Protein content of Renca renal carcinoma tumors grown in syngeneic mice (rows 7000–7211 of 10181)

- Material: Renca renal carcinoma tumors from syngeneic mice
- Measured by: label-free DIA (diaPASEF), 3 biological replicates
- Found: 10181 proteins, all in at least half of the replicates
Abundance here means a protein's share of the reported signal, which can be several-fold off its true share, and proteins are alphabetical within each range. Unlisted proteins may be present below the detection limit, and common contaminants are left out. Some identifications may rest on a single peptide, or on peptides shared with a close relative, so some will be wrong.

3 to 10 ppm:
- Abl1 – Tyrosine-protein kinase ABL1
- Acp5 – Tartrate-resistant acid phosphatase type 5
- Adat3 – Probable inactive tRNA-specific adenosine deaminase-like protein 3
- Adcy5 – Adenylate cyclase type 5
- Adipor1 – Adiponectin receptor protein 1
- Alkbh6 – Probable RNA/DNA demethylase ALKBH6
- Alox12 – Polyunsaturated fatty acid lipoxygenase ALOX12
- Amz2 – Archaemetzincin-2
- Angptl6 – Angiopoietin-related protein 6
- Ank2 – Ankyrin-2
- Arhgap24 – Rho GTPase-activating protein 24
- Arhgap35 – Rho GTPase-activating protein 35
- Arl14ep – ARL14 effector protein
- Arl4c – ADP-ribosylation factor-like protein 4C
- Armc5 – Armadillo repeat-containing protein 5
- Asb3 – Ankyrin repeat and SOCS box protein 3
- Atf2 – Cyclic AMP-dependent transcription factor ATF-2
- Atf7 – Cyclic AMP-dependent transcription factor ATF-7
- Atp23 – Mitochondrial inner membrane protease ATP23 homolog
- Baiap2l1 – BAR/IMD domain-containing adapter protein 2-like 1
- Bbx – HMG box transcription factor BBX
- Birc5 – Baculoviral IAP repeat-containing protein 5
- Bloc1s2 – Biogenesis of lysosome-related organelles complex 1 subunit 2
- Bmi1 – Polycomb complex protein BMI-1
- Brf1 – Transcription factor IIIB 90 kDa subunit
- Brpf3 – Bromodomain and PHD finger-containing protein 3
- Camkk2 – Calcium/calmodulin-dependent protein kinase kinase 2
- Casc3 – Protein CASC3
- Ccdc102a – Coiled-coil domain-containing protein 102A
- Ccdc90b – Coiled-coil domain-containing protein 90B, mitochondrial
- Ccdc9b – Coiled-coil domain-containing protein 9B
- Ccnl2 – Cyclin-L2
- Cd200r1 – Cell surface glycoprotein CD200 receptor 1
- Cenpk – Centromere protein K
- Cenpp – Centromere protein P
- Cfap410 – Cilia- and flagella-associated protein 410
- Cfp – Properdin
- Chd6 – Chromodomain-helicase-DNA-binding protein 6
- Chst11 – Carbohydrate sulfotransferase 11
- Cibar1 – CBY1-interacting BAR domain-containing protein 1
- Clasrp – CLK4-associating serine/arginine rich protein
- Clec7a – C-type lectin domain family 7 member A
- Cmip – C-Maf-inducing protein
- Cnn1 – Calponin-1
- Coq3 – Ubiquinone biosynthesis O-methyltransferase, mitochondrial
- Cry1 – Cryptochrome-1
- Cxcl10 – C-X-C motif chemokine 10
- Cyria – CYFIP-related Rac1 interactor A
- Dap – Death-associated protein 1
- Dcaf6 – DDB1- and CUL4-associated factor 6
- Dnah8 – Dynein axonemal heavy chain 8
- Dsp – Desmoplakin
- Dtnb – Dystrobrevin beta
- Dvl3 – Segment polarity protein dishevelled homolog DVL-3
- Eeig2 – EEIG family member 2
- Eif4ebp1 – Eukaryotic translation initiation factor 4E-binding protein 1
- Emsy – BRCA2-interacting transcriptional repressor EMSY
- Errfi1 – ERBB receptor feedback inhibitor 1
- Espl1 – Separin
- Etfbkmt – Electron transfer flavoprotein beta subunit lysine methyltransferase
- Eva1a – Protein eva-1 homolog A
- Fam76a – Protein FAM76A
- Fbxl8 – F-box/LRR-repeat protein 8
- Fbxo2 – F-box only protein 2
- Fbxo38 – F-box only protein 38
- Fbxw8 – F-box/WD repeat-containing protein 8
- Fchsd1 – F-BAR and double SH3 domains protein 1
- Fkrp – Ribitol 5-phosphate transferase FKRP
- Frmd6 – FERM domain-containing protein 6
- Fzd7 – Frizzled-7
- Gab1 – GRB2-associated-binding protein 1
- Gemin8 – Gem-associated protein 8
- Gnl3l – Guanine nucleotide-binding protein-like 3-like protein
- Gpn1 – GPN-loop GTPase 1
- Gpr137b – Integral membrane protein GPR137B
- Gps2 – G protein pathway suppressor 2
- Gtf2h5 – General transcription factor IIH subunit 5
- H2bc21 – Histone H2B type 2-E
- Haus7 – HAUS augmin-like complex subunit 7
- Hgf – Hepatocyte growth factor
- Hilpda – Hypoxia-inducible lipid droplet-associated protein
- Hmces – Abasic site processing protein HMCES
- Hsd3b7 – 3 beta-hydroxysteroid dehydrogenase type 7
- Ift172 – Intraflagellar transport protein 172 homolog
- Ift52 – Intraflagellar transport protein 52 homolog
- Ino80 – Chromatin-remodeling ATPase INO80
- Iqce – IQ domain-containing protein E
- Itga4 – Integrin alpha-4
- Itprip – Inositol 1,4,5-trisphosphate receptor-interacting protein
- Kansl3 – KAT8 regulatory NSL complex subunit 3
- Kics2 – KICSTOR subunit 2
- Kif13a – Kinesin-like protein KIF13A
- Klhdc8a – Kelch domain-containing protein 8A
- Knop1 – Lysine-rich nucleolar protein 1
- Kptn – KICSTOR complex protein kaptin
- Krcc1 – Lysine-rich coiled-coil protein 1
- Krt20 – Keratin, type I cytoskeletal 20
- Lrrc25 – Leucine-rich repeat-containing protein 25
- Ltc4s – Leukotriene C4 synthase
- Ly75 – Lymphocyte antigen 75
- Lyset – Lysosomal enzyme trafficking factor
- Magi3 – Membrane-associated guanylate kinase, WW and PDZ domain-containing protein 3
- Map4k2 – Mitogen-activated protein kinase kinase kinase kinase 2
- Mapt – Microtubule-associated protein tau
- Mast2 – Microtubule-associated serine/threonine-protein kinase 2
- Mbtd1 – MBT domain-containing protein 1
- Med28 – Mediator of RNA polymerase II transcription subunit 28
- Mettl2 – tRNA N(3)-cytidine methyltransferase METTL2
- Mfap2 – Microfibrillar-associated protein 2
- Mical2 – [F-actin]-monooxygenase MICAL2
- Micu3 – Calcium uptake protein 3, mitochondrial
- Miga2 – Mitoguardin 2
- Mkrn1 – E3 ubiquitin-protein ligase makorin-1
- Mospd1 – Motile sperm domain-containing protein 1
- Mpzl2 – Myelin protein zero-like protein 2
- Mup2 – Major urinary protein 2
- Naa38 – N-alpha-acetyltransferase 38, NatC auxiliary subunit
- Naip2 – Baculoviral IAP repeat-containing protein 1b
- Nbr1 – Next to BRCA1 gene 1 protein
- Ncoa3 – Nuclear receptor coactivator 3
- Ndc80 – Kinetochore protein NDC80 homolog
- Nf2 – Merlin
- Nfrkb – Nuclear factor related to kappa-B-binding protein
- Nherf2 – Na(+)/H(+) exchange regulatory cofactor NHE-RF2
- Nkiras2 – NF-kappa-B inhibitor-interacting Ras-like protein 2
- Nrde2 – Nuclear exosome regulator NRDE2
- Nsmce1 – Non-structural maintenance of chromosomes element 1 homolog
- Nsrp1 – Nuclear speckle splicing regulatory protein 1
- Nthl1 – Endonuclease III-like protein 1
- Nudt18 – 8-oxo-dGDP phosphatase NUDT18
- Nuf2 – Kinetochore protein Nuf2
- Nup42 – Nucleoporin NUP42
- Olr1 – Oxidized low-density lipoprotein receptor 1
- Osbpl6 – Oxysterol-binding protein-related protein 6
- Osgepl1 – tRNA N6-adenosine threonylcarbamoyltransferase, mitochondrial
- P01644 – Ig kappa chain V-V region HP R16.7
- P04945 – Ig kappa chain V-VI region NQ2-6.1
- Pals1 – Protein PALS1
- Pax2 – Paired box protein Pax-2
- Pdlim4 – PDZ and LIM domain protein 4
- Pfkfb1 – 6-phosphofructo-2-kinase/fructose-2,6-bisphosphatase 1
- Pigx – GPI alpha-1,4-mannosyltransferase I, stabilizing subunit
- Plcl2 – Inactive phospholipase C-like protein 2
- Plekhm1 – Pleckstrin homology domain-containing family M member 1
- Plpp5 – Phospholipid phosphatase 5
- Pnkd – Probable thioesterase PNKD
- Pop5 – Ribonuclease P/MRP protein subunit POP5
- Pou2f1 – POU domain, class 2, transcription factor 1
- Ppt2 – Lysosomal thioesterase PPT2
- Prkag2 – 5'-AMP-activated protein kinase subunit gamma-2
- Psmc3ip – Homologous-pairing protein 2 homolog
- Ptgis – Prostacyclin synthase
- Ptp4a1 – Protein tyrosine phosphatase type IVA 1
- Pus3 – tRNA pseudouridine(38/39) synthase
- Pus7l – Pseudouridylate synthase PUS7L
- Q91WE4 – UPF0729 protein C18orf32 homolog
- Q9D9H8 – Mitochondrial protein C2orf69 homolog
- Q9DAY5 – UPF0669 protein C6orf120 homolog
- Rbms3 – RNA-binding motif, single-stranded-interacting protein 3
- Rce1 – CAAX prenyl protease 2
- Rmdn2 – Regulator of microtubule dynamics protein 2
- Rnf128 – E3 ubiquitin-protein ligase RNF128
- Rrn3 – RNA polymerase I-specific transcription initiation factor RRN3
- Sap30l – Histone deacetylase complex subunit SAP30L
- Sbk2 – Serine/threonine-protein kinase SBK2
- Scin – Scinderin
- Selenow – Selenoprotein W
- Sema3b – Semaphorin-3B
- Setd6 – N-lysine methyltransferase SETD6
- Sh2b2 – SH2B adapter protein 2
- Six4 – Homeobox protein SIX4
- Slc25a14 – Brain mitochondrial carrier protein 1
- Slc25a28 – Mitoferrin-2
- Slc38a1 – Sodium-coupled neutral amino acid symporter 1
- Slc9a9 – Sodium/hydrogen exchanger 9
- Smim14 – Small integral membrane protein 14
- Smn1 – Survival motor neuron protein
- Sncg – Gamma-synuclein
- Snrnp27 – U4/U6.U5 small nuclear ribonucleoprotein 27 kDa protein
- Spi1 – Transcription factor PU.1
- Spon1 – Spondin-1
- Ss18 – Protein SSXT
- Steap2 – Metalloreductase STEAP2
- Stfa2 – Stefin-2
- Stk16 – Serine/threonine-protein kinase 16
- Szt2 – KICSTOR complex protein SZT2
- Tanc2 – Protein TANC2
- Tango6 – Transport and Golgi organization protein 6 homolog
- Tfcp2l1 – Transcription factor CP2-like protein 1
- Tgfb1i1 – Transforming growth factor beta-1-induced transcript 1 protein
- Tlk2 – Serine/threonine-protein kinase tousled-like 2
- Tlr9 – Toll-like receptor 9
- Tmed3 – Transmembrane emp24 domain-containing protein 3
- Tmed8 – Protein TMED8
- Tmem128 – Transmembrane protein 128
- Tmem220 – Transmembrane protein 220
- Tmem59 – Transmembrane protein 59
- Tmem67 – Meckelin
- Tnrc6b – Trinucleotide repeat-containing gene 6B protein
- Tns3 – Tensin-3
- Trim12a – Tripartite motif-containing protein 12A
- Tspan4 – Tetraspanin-4
- Tubgcp5 – Gamma-tubulin complex component 5
- Uimc1 – BRCA1-A complex subunit RAP80
- Vamp2 – Vesicle-associated membrane protein 2
- Wdcp – WD repeat and coiled-coil-containing protein
- Wnk4 – Serine/threonine-protein kinase WNK4
- Xirp2 – Xin actin-binding repeat-containing protein 2
- Zcchc10 – Zinc finger CCHC domain-containing protein 10
- Zhx2 – Zinc fingers and homeoboxes protein 2
- Znf239 – Zinc finger protein 239
- Znhit6 – Box C/D snoRNA protein 1